CELE_T14B4.2 (28S ribosomal protein S18c, mitochondrial) in Caenorhabditis elegans

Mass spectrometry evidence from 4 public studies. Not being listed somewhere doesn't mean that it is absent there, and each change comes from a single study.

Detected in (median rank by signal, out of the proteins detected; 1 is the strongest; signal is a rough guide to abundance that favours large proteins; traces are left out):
whole body  rank 2100 of 5100 (3 studies, 1700 to 2900)
whole organism  rank 2100 of 3800 (1 study)

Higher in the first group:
whole adult C. elegans worms; daf-2(e1370) vs wild type, both at day 15 of adulthood: quantified only in daf-2 day 15 (n=4)

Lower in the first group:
whole adult C. elegans worms; day 15 vs day 1 of adulthood, wild type: quantified only in WT day 1 (n=4)